Title: A0A0D9RVT5, DNA-(apurinic or apyrimidinic site) lyase, Chlorocebus sabaeus

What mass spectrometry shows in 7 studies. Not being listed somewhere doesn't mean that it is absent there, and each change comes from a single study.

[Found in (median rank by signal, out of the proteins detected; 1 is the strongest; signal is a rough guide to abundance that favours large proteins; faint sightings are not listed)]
COS-7 cells — no. 180 of 7900 (1 study)
Vero E6 cells (Chlorocebus sabaeus with Severe acute respiratory syndrome coronavirus 2) — no. 470 of 2900 (6 studies, 320 to 1200)
Vero E6 cells — no. 1800 of 5100 (2 studies, 870 to 2600)